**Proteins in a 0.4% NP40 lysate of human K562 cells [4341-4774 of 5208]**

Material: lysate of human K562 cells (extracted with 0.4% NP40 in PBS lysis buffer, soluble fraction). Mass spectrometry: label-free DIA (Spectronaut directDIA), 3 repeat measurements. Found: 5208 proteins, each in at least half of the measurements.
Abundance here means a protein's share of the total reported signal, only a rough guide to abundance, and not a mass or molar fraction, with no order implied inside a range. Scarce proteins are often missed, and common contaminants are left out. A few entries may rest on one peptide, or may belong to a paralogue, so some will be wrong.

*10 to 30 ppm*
* ABCD1/ABCD2, ATP-binding cassette sub-family D member 1
* ABL2, Tyrosine-protein kinase ABL2
* ADAM17, Disintegrin and metalloproteinase domain-containing protein 17
* ADAMTSL4, ADAMTS-like protein 4
* ADO, 2-aminoethanethiol dioxygenase
* AIDA, Axin interactor, dorsalization-associated protein
* AKAP8, A-kinase anchor protein 8
* ALG6, Dolichyl pyrophosphate Man9GlcNAc2 alpha-1,3-glucosyltransferase
* ANKZF1, tRNA endonuclease ANKZF1
* ARHGAP6, Rho GTPase-activating protein 6
* ARRB2, Beta-arrestin-2
* ATG9A, Autophagy-related protein 9A
* ATM, Serine-protein kinase ATM
* BLNK, B-cell linker protein
* BNIP2, BCL2/adenovirus E1B 19 kDa protein-interacting protein 2
* C18orf32, UPF0729 protein C18orf32
* CCNL2, Cyclin-L2
* CCNT1, Cyclin-T1
* CD9, CD9 antigen
* CDK5RAP1, Mitochondrial tRNA methylthiotransferase CDK5RAP1
* CFAP36, Cilia- and flagella-associated protein 36
* CFH, Complement factor H
* CGGBP1, CGG triplet repeat-binding protein 1
* CIAO3, Cytosolic iron-sulfur assembly component 3
* CIB1, Calcium and integrin-binding protein 1
* CINP, Cyclin-dependent kinase 2-interacting protein
* CLN3, Battenin
* CRNKL1, Crooked neck-like protein 1
* CTCF, Transcriptional repressor CTCF
* DCAF11, DDB1- and CUL4-associated factor 11
* DEGS1, Sphingolipid delta(4)-desaturase DES1
* DHRS1, Dehydrogenase/reductase SDR family member 1
* DIAPH3, Protein diaphanous homolog 3
* DMXL2, DmX-like protein 2
* DOP1B, Protein DOP1B
* EHHADH, Peroxisomal bifunctional enzyme
* EHMT1, Histone-lysine N-methyltransferase EHMT1
* EHMT2, Histone-lysine N-methyltransferase EHMT2
* ELL, RNA polymerase II elongation factor ELL
* ERGIC2, Endoplasmic reticulum-Golgi intermediate compartment protein 2
* EYA3, Protein phosphatase EYA3
* FBXL18, F-box/LRR-repeat protein 18
* FBXW9, F-box/WD repeat-containing protein 9
* FEZ2, Fasciculation and elongation protein zeta-2
* FHIP2A, FHF complex subunit HOOK interacting protein 2A
* FMR1, Fragile X messenger ribonucleoprotein 1
* GGT7, Glutathione hydrolase 7
* GIT2, ARF GTPase-activating protein GIT2
* GMIP, GEM-interacting protein
* GNA11, Guanine nucleotide-binding protein subunit alpha-11
* GPT2, Alanine aminotransferase 2
* GSTCD, Glutathione S-transferase C-terminal domain-containing protein
* GTF2H1, General transcription factor IIH subunit 1
* HDAC3, Histone deacetylase 3
* HEATR1, HEAT repeat-containing protein 1
* HEATR5B, HEAT repeat-containing protein 5B
* HINT3, Adenosine 5'-monophosphoramidase HINT3
* HMGN2, Non-histone chromosomal protein HMG-17
* HOMER1, Homer protein homolog 1
* IFT74, Intraflagellar transport protein 74 homolog
* INF2, Inverted formin-2
* INTS14, Integrator complex subunit 14
* KATNB1, Katanin p80 WD40 repeat-containing subunit B1
* KRR1, KRR1 small subunit processome component homolog
* LDLRAP1, Low density lipoprotein receptor adapter protein 1
* LIN9, Protein lin-9 homolog
* LIX1L, LIX1-like protein
* LMO2, Rhombotin-2
* LMTK2, Serine/threonine-protein kinase LMTK2
* MED12, Mediator of RNA polymerase II transcription subunit 12
* MED16, Mediator of RNA polymerase II transcription subunit 16
* MIB1, E3 ubiquitin-protein ligase MIB1
* MLYCD, Malonyl-CoA decarboxylase, mitochondrial
* MRTFB, Myocardin-related transcription factor B
* NDUFAF1, Complex I intermediate-associated protein 30, mitochondrial
* NFATC2IP, NFATC2-interacting protein
* NHERF2, Na(+)/H(+) exchange regulatory cofactor NHE-RF2
* NOM1, Nucleolar MIF4G domain-containing protein 1
* NOP10, H/ACA ribonucleoprotein complex subunit 3
* NUDT16, U8 snoRNA-decapping enzyme
* OBSL1, Obscurin-like protein 1
* ORMDL3, ORM1-like protein 3
* PHKA1, Phosphorylase b kinase regulatory subunit alpha, skeletal muscle isoform
* PIR, Pirin
* PNISR, Arginine/serine-rich protein PNISR
* POLB, DNA polymerase beta
* POLR2D, DNA-directed RNA polymerase II subunit RPB4
* POP4, Ribonuclease P protein subunit p29
* PPCS, Phosphopantothenate--cysteine ligase
* PPP1R11, E3 ubiquitin-protein ligase PPP1R11
* PRAME, Melanoma antigen preferentially expressed in tumors
* PRCC, Proline-rich protein PRCC
* PROCR, Endothelial protein C receptor
* PRRC2B, Protein PRRC2B
* PTDSS1, Phosphatidylserine synthase 1
* QRSL1, Glutamyl-tRNA(Gln) amidotransferase subunit A, mitochondrial
* RAB8B, Ras-related protein Rab-8B
* RACGAP1, Rac GTPase-activating protein 1
* RAPGEF6, Rap guanine nucleotide exchange factor 6
* RBMX2, RNA-binding motif protein, X-linked 2
* RBPJ, Recombining binding protein suppressor of hairless
* RPRD2, Regulation of nuclear pre-mRNA domain-containing protein 2
* SASS6, Spindle assembly abnormal protein 6 homolog
* SCML2, Sex comb on midleg-like protein 2
* SEC11C, Signal peptidase complex catalytic subunit SEC11C
* SH3BP5L, SH3 domain-binding protein 5-like
* SHFL, Shiftless antiviral inhibitor of ribosomal frameshifting protein
* SIL1, Nucleotide exchange factor SIL1
* SLC30A9, Proton-coupled zinc antiporter SLC30A9, mitochondrial
* SLC35F2, Solute carrier family 35 member F2
* SLC38A1, Sodium-coupled neutral amino acid symporter 1
* SLC44A1, Choline transporter-like protein 1
* SNRNP27, U4/U6.U5 small nuclear ribonucleoprotein 27 kDa protein
* SPDL1, Protein Spindly
* SSX2IP, Afadin- and alpha-actinin-binding protein
* STK10, Serine/threonine-protein kinase 10
* STK38L, Serine/threonine-protein kinase 38-like
* SYVN1, E3 ubiquitin-protein ligase synoviolin
* TAF1/TAF1L, Transcription initiation factor TFIID subunit 1
* TAF4, Transcription initiation factor TFIID subunit 4
* TANGO6, Transport and Golgi organization protein 6 homolog
* TAOK2, Serine/threonine-protein kinase TAO2
* TGFBRAP1, Transforming growth factor-beta receptor-associated protein 1
* TLE5, TLE family member 5
* TMF1, TATA element modulatory factor
* TRAPPC9, Trafficking protein particle complex subunit 9
* TRIP11, Thyroid receptor-interacting protein 11
* TUT4, Terminal uridylyltransferase 4
* UBE2B, Ubiquitin-conjugating enzyme E2 B
* UBR1, E3 ubiquitin-protein ligase UBR1
* UBXN6, UBX domain-containing protein 6
* UVRAG, UV radiation resistance-associated gene protein
* WASHC1/WASH3P/WASH2P, WASH complex subunit 1
* WASHC3, WASH complex subunit 3
* WDR43, WD repeat-containing protein 43
* XPR1, Solute carrier family 53 member 1
* YPEL5, Protein yippee-like 5
* ZC3H7B, Zinc finger CCCH domain-containing protein 7B
* ZNF326, DBIRD complex subunit ZNF326
* ZNF451, E3 SUMO-protein ligase ZNF451
* ZNG1F/ZNG1C/ZNG1E/…, Zinc-regulated GTPase metalloprotein activator 1F

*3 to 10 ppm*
* AAK1, AP2-associated protein kinase 1
* ABCB8, Mitochondrial potassium channel ATP-binding subunit
* ABCG2, Broad substrate specificity ATP-binding cassette transporter ABCG2
* ABHD6, Monoacylglycerol lipase ABHD6
* ACBD7, Acyl-CoA-binding domain-containing protein 7
* ACYP2, Acylphosphatase-2
* ADAT3, Probable inactive tRNA-specific adenosine deaminase-like protein 3
* ADNP, Activity-dependent neuroprotector homeobox protein
* ADPGK, ADP-dependent glucokinase
* ADSS1, Adenylosuccinate synthetase isozyme 1
* AFG1L, AFG1-like ATPase
* AKAP12, A-kinase anchor protein 12
* ALKBH2, DNA oxidative demethylase ALKBH2
* AMFR, E3 ubiquitin-protein ligase AMFR
* AMZ2, Archaemetzincin-2
* ANKRD39, Ankyrin repeat domain-containing protein 39
* AP5B1, AP-5 complex subunit beta-1
* ARHGEF18, Rho guanine nucleotide exchange factor 18
* ARSA, Arylsulfatase A
* ARSB, Arylsulfatase B
* ATE1, Arginyl-tRNA--protein transferase 1
* ATF7IP, Activating transcription factor 7-interacting protein 1
* ATG12, Ubiquitin-like protein ATG12
* ATG13, Autophagy-related protein 13
* ATG2B, Autophagy-related protein 2 homolog B
* ATP11C, Phospholipid-transporting ATPase IG
* ATP23, Mitochondrial inner membrane protease ATP23 homolog
* BIRC2, Baculoviral IAP repeat-containing protein 2
* BLM, RecQ-like DNA helicase BLM
* BRD9, Bromodomain-containing protein 9
* C1GALT1, Glycoprotein-N-acetylgalactosamine 3-beta-galactosyltransferase 1
* CAAP1, Caspase activity and apoptosis inhibitor 1
* CAMK2G, Calcium/calmodulin-dependent protein kinase type II subunit gamma
* CAMSAP1, Calmodulin-regulated spectrin-associated protein 1
* CASC3, Protein CASC3
* CBFA2T3, Protein CBFA2T3
* CBR4, 3-oxoacyl-[acyl-carrier-protein] reductase
* CC2D1B, Coiled-coil and C2 domain-containing protein 1B
* CCDC174, Coiled-coil domain-containing protein 174
* CCDC80, Coiled-coil domain-containing protein 80
* CCNY, Cyclin-Y
* CDC20, Cell division cycle protein 20 homolog
* CDCA5, Sororin
* CDK11A, Cyclin-dependent kinase 11A
* CENPE, Centromere-associated protein E
* CENPF, Centromere protein F
* CENPV, Centromere protein V
* CEP85, Centrosomal protein of 85 kDa
* CHD3, Chromodomain-helicase-DNA-binding protein 3
* CHST3, Carbohydrate sulfotransferase 3
* CISH, Cytokine-inducible SH2-containing protein
* CKAP2, Cytoskeleton-associated protein 2
* CMC4, Cx9C motif-containing protein 4
* CNNM4, Metal transporter CNNM4
* CNOT4, CCR4-NOT transcription complex subunit 4
* COG2, Conserved oligomeric Golgi complex subunit 2
* COX19, Cytochrome c oxidase assembly protein COX19
* CRAT, Carnitine O-acetyltransferase
* CTBS, Di-N-acetylchitobiase
* CTSS, Cathepsin S
* CUSTOS, Protein CUSTOS
* CYB561A3, Lysosomal membrane ascorbate-dependent ferrireductase CYB561A3
* DDX31, ATP-dependent DNA helicase DDX31
* DDX59, Probable ATP-dependent RNA helicase DDX59
* DESI1, Desumoylating isopeptidase 1
* DGAT1, Diacylglycerol O-acyltransferase 1
* DIP2A, Disco-interacting protein 2 homolog A
* DIPK2A, Divergent protein kinase domain 2A
* DLG3, Disks large homolog 3
* DLGAP4, Disks large-associated protein 4
* DOCK6, Dedicator of cytokinesis protein 6
* DOCK7, Dedicator of cytokinesis protein 7
* DROSHA, Ribonuclease 3
* DSN1, Kinetochore-associated protein DSN1 homolog
* DTWD1, tRNA-uridine aminocarboxypropyltransferase 1
* DUS1L, tRNA-dihydrouridine(16/17) synthase [NAD(P)(+)]-like
* DYNLT3, Dynein light chain Tctex-type 3
* EFR3A, Protein EFR3 homolog A
* EGLN1, Egl nine homolog 1
* ELP4, Elongator complex protein 4
* EOGT, EGF domain-specific O-linked N-acetylglucosamine transferase
* EPB41L3, Band 4.1-like protein 3
* EPCAM, Epithelial cell adhesion molecule
* ERCC3, General transcription and DNA repair factor IIH helicase/translocase subunit XPB
* ERCC4, DNA repair endonuclease XPF
* ETFRF1, Electron transfer flavoprotein regulatory factor 1
* ETNK1, Ethanolamine kinase 1
* FAM133B, Protein FAM133B
* FASTKD5, FAST kinase domain-containing protein 5, mitochondrial
* FBXO3, F-box only protein 3
* FBXO9, F-box only protein 9
* FHL1, Four and a half LIM domains protein 1
* GATC, Glutamyl-tRNA(Gln) amidotransferase subunit C, mitochondrial
* GK/GK3, Glycerol kinase
* GLB1L2, Beta-galactosidase-1-like protein 2
* GNPAT, Dihydroxyacetone phosphate acyltransferase
* GOLM1, Golgi membrane protein 1
* GPR107, Protein GPR107
* GPRIN1, G protein-regulated inducer of neurite outgrowth 1
* GPSM1, G-protein-signaling modulator 1
* GSTT1, Glutathione S-transferase theta-1
* GYS1, Glycogen [starch] synthase, muscle
* H6PD, GDH/6PGL endoplasmic bifunctional protein
* HARS2, Histidine--tRNA ligase, mitochondrial
* HAUS3, HAUS augmin-like complex subunit 3
* HECTD4, Probable E3 ubiquitin-protein ligase HECTD4
* HELLS, Lymphoid-specific helicase
* HERC4, Probable E3 ubiquitin-protein ligase HERC4
* HIGD2A, HIG1 domain family member 2A, mitochondrial
* HIP1, Huntingtin-interacting protein 1
* HLTF, Helicase-like transcription factor
* HRC, Sarcoplasmic reticulum histidine-rich calcium-binding protein
* HYCC1, Hyccin
* IBTK, Inhibitor of Bruton tyrosine kinase
* IFRD2, Interferon-related developmental regulator 2
* INPP4A, Inositol polyphosphate-4-phosphatase type I A
* INTS12, Integrator complex subunit 12
* INTS2, Integrator complex subunit 2
* INTS6, Integrator complex subunit 6
* INTS9, Integrator complex subunit 9
* IPO13, Importin-13
* IREB2, Iron-responsive element-binding protein 2
* ITCH, E3 ubiquitin-protein ligase Itchy homolog
* ITM2A, Integral membrane protein 2A
* ITPR2, Inositol 1,4,5-trisphosphate-gated calcium channel ITPR2
* KDELR1, ER lumen protein-retaining receptor 1
* KDM5C/KDM5D, Lysine-specific demethylase 5C
* KIAA0513, Uncharacterized protein KIAA0513
* KIF13A, Kinesin-like protein KIF13A
* KIF23, Kinesin-like protein KIF23
* KLHL22, Kelch-like protein 22
* KLHL7, Kelch-like protein 7
* KMT2D, Histone-lysine N-methyltransferase 2D
* KNOP1, Lysine-rich nucleolar protein 1
* KRI1, Protein KRI1 homolog
* KYNU, Kynureninase
* LENG8, Leukocyte receptor cluster member 8
* LEO1, RNA polymerase-associated protein LEO1
* LEPR, Leptin receptor
* LGMN, Legumain
* LIMD1, LIM domain-containing protein 1
* LIN37, Protein lin-37 homolog
* LLGL1, Lethal(2) giant larvae protein homolog 1
* LMBRD1, Lysosomal cobalamin transport escort protein LMBD1
* LRCH4, Leucine-rich repeat and calponin homology domain-containing protein 4
* LRRC14, Leucine-rich repeat-containing protein 14
* LRRC42, Leucine-rich repeat-containing protein 42
* LRRC8E, Volume-regulated anion channel subunit LRRC8E
* LSG1, Large subunit GTPase 1 homolog
* MAF1, Repressor of RNA polymerase III transcription MAF1 homolog
* MAN1A2, Mannosyl-oligosaccharide 1,2-alpha-mannosidase IB
* MAP3K7, Mitogen-activated protein kinase kinase kinase 7
* MAPK9, Mitogen-activated protein kinase 9
* MASTL, Serine/threonine-protein kinase greatwall
* MBOAT2, Membrane-bound glycerophospholipid O-acyltransferase 2
* MCUR1, Mitochondrial calcium uniporter regulator 1
* MECP2, Methyl-CpG-binding protein 2
* MED21, Mediator of RNA polymerase II transcription subunit 21
* MED29, Mediator of RNA polymerase II transcription subunit 29
* MED6, Mediator of RNA polymerase II transcription subunit 6
* MED7, Mediator of RNA polymerase II transcription subunit 7
* MED9, Mediator of RNA polymerase II transcription subunit 9
* MICAL2, [F-actin]-monooxygenase MICAL2
* MICAL3, [F-actin]-monooxygenase MICAL3
* MLF2, Myeloid leukemia factor 2
* MLLT1, Protein ENL
* MRPL34, Large ribosomal subunit protein bL34m
* MT-CO3, Cytochrome c oxidase subunit 3
* MTFR1L, Mitochondrial fission regulator 1-like
* MTMR12, Myotubularin-related protein 12
* MTMR6, Phosphatidylinositol-3,5-bisphosphate 3-phosphatase MTMR6
* MTRR, Methionine synthase reductase
* MYCBP2, E3 ubiquitin-protein ligase MYCBP2
* NAA11, N-alpha-acetyltransferase 11
* NAAA, N-acylethanolamine-hydrolyzing acid amidase
* NCAPG2, Condensin-2 complex subunit G2
* NCOR1, Nuclear receptor corepressor 1
* NCOR2, Nuclear receptor corepressor 2
* NFKBIB, NF-kappa-B inhibitor beta
* NIP7, 60S ribosome subunit biogenesis protein NIP7 homolog
* NMNAT1, Nicotinamide/nicotinic acid mononucleotide adenylyltransferase 1
* NOL10, Nucleolar protein 10
* NOMO1, BOS complex subunit NOMO1
* NSMAF, Protein FAN
* OSBPL2, Oxysterol-binding protein-related protein 2
* OTUD7B, OTU domain-containing protein 7B
* PARL, Presenilin-associated rhomboid-like protein, mitochondrial
* PDCD2, Programmed cell death protein 2
* PER3, Period circadian protein homolog 3
* PFKFB3, 6-phosphofructo-2-kinase/fructose-2,6-bisphosphatase 3
* PHC2, Polyhomeotic-like protein 2
* PHF19, PHD finger protein 19
* PHF3, PHD finger protein 3
* PHOX2B, Paired mesoderm homeobox protein 2B
* PIK3CA, Phosphatidylinositol 4,5-bisphosphate 3-kinase catalytic subunit alpha isoform
* PINX1, PIN2/TERF1-interacting telomerase inhibitor 1
* PKP2, Plakophilin-2
* PMF1, Polyamine-modulated factor 1
* PMM1, Phosphomannomutase 1
* PMS2, Mismatch repair endonuclease PMS2
* PNKP, Bifunctional polynucleotide phosphatase/kinase
* PNPLA6, Patatin-like phospholipase domain-containing protein 6
* POLR2J/POLR2J2/POLR2J3, DNA-directed RNA polymerase II subunit RPB11-a
* PPP1R14C, Protein phosphatase 1 regulatory subunit 14C
* PPP1R9B, Neurabin-2
* PSMC3IP, Homologous-pairing protein 2 homolog
* PTK2B, Protein-tyrosine kinase 2-beta
* PTP4A1, Protein tyrosine phosphatase type IVA 1
* PTPRA, Receptor-type tyrosine-protein phosphatase alpha
* QSOX2, Sulfhydryl oxidase 2
* RAD17, Cell cycle checkpoint protein RAD17
* RAVER2, Ribonucleoprotein PTB-binding 2
* RBM5, RNA-binding protein 5
* RBM6, RNA-binding protein 6
* RCHY1, RING finger and CHY zinc finger domain-containing protein 1
* RETSAT, All-trans-retinol 13,14-reductase
* RNF138, E3 ubiquitin-protein ligase RNF138
* ROR2, Tyrosine-protein kinase transmembrane receptor ROR2
* RTN2, Reticulon-2
* RXRA, Retinoic acid receptor RXR-alpha
* SAMD4B, Protein Smaug homolog 2
* SENP3, Sentrin-specific protease 3
* SETD2, Histone-lysine N-methyltransferase SETD2
* SGSH, N-sulphoglucosamine sulphohydrolase
* SKIC2, Superkiller complex protein 2
* SLAIN2, SLAIN motif-containing protein 2
* SLBP, Histone RNA hairpin-binding protein
* SLC12A4, Solute carrier family 12 member 4
* SLC39A7, Zinc transporter SLC39A7
* SLC39A8, Metal cation symporter ZIP8
* SLMAP, Sarcolemmal membrane-associated protein
* SLTM, SAFB-like transcription modulator
* SMAD3, Mothers against decapentaplegic homolog 3
* SMAD5, Mothers against decapentaplegic homolog 5
* SMG5, Nonsense-mediated mRNA decay factor SMG5
* SMIM13, Small integral membrane protein 13
* SMPD4, Sphingomyelin phosphodiesterase 4
* SORBS3, Vinexin
* ST7, Suppressor of tumorigenicity 7 protein
* STON2, Stonin-2
* STX8, Syntaxin-8
* SUOX, Sulfite oxidase, mitochondrial
* SUPT7L, STAGA complex 65 subunit gamma
* SYNJ2BP, Synaptojanin-2-binding protein
* TAF7, Transcription initiation factor TFIID subunit 7
* TAL1, T-cell acute lymphocytic leukemia protein 1
* TARS3, Threonine--tRNA ligase 2, cytoplasmic
* TBC1D22B, TBC1 domain family member 22B
* TCP11L1, T-complex protein 11-like protein 1
* TDRKH, Tudor and KH domain-containing protein
* THEMIS2, Protein THEMIS2
* TIMELESS, Protein timeless homolog
* TM9SF1, Transmembrane 9 superfamily member 1
* TMED3, Transmembrane emp24 domain-containing protein 3
* TMEM101, Transmembrane protein 101
* TMEM35B, Transmembrane protein 35B
* TMEM9, Proton-transporting V-type ATPase complex assembly regulator TMEM9
* TMTC3, Protein O-mannosyl-transferase TMTC3
* TOM1L1, TOM1-like protein 1
* TONSL, Tonsoku-like protein
* TOP3A, DNA topoisomerase 3-alpha
* TRAPPC10, Trafficking protein particle complex subunit 10
* TRIM56, E3 ubiquitin-protein ligase TRIM56
* TRIP12, E3 ubiquitin-protein ligase TRIP12
* TRMT11, tRNA (guanine(10)-N(2))-methyltransferase TRMT11
* TRUB2, Pseudouridylate synthase TRUB2, mitochondrial
* TUT7, Terminal uridylyltransferase 7
* UCKL1, Uridine-cytidine kinase-like 1
* UTP14A, U3 small nucleolar RNA-associated protein 14 homolog A
* UTP23, rRNA-processing protein UTP23 homolog
* UTRN, Utrophin
* VIPAS39, Spermatogenesis-defective protein 39 homolog
* VPS37A, Vacuolar protein sorting-associated protein 37A
* VPS8, Vacuolar protein sorting-associated protein 8 homolog
* VWDE, von Willebrand factor D and EGF domain-containing protein
* WDR59, GATOR2 complex protein WDR59
* WDR76, WD repeat-containing protein 76
* WDR81, WD repeat-containing protein 81
* WEE1, Wee1-like protein kinase
* YLPM1, YLP motif-containing protein 1
* ZCCHC9, Zinc finger CCHC domain-containing protein 9
* ZFP91, E3 ubiquitin-protein ligase ZFP91
* ZFPM1, Zinc finger protein ZFPM1
* ZMYM2, Zinc finger MYM-type protein 2
* ZMYM3, Zinc finger MYM-type protein 3
* ZMYND8, MYND-type zinc finger-containing chromatin reader ZMYND8
* ZNF143, Zinc finger protein 143
* ZNF277, Zinc finger protein 277
* ZNF574, Zinc finger protein 574
* ZNF787, Zinc finger protein 787
* ZNHIT3, Zinc finger HIT domain-containing protein 3
* ZYG11B, Protein zyg-11 homolog B
* ZZEF1, Zinc finger ZZ-type and EF-hand domain-containing protein 1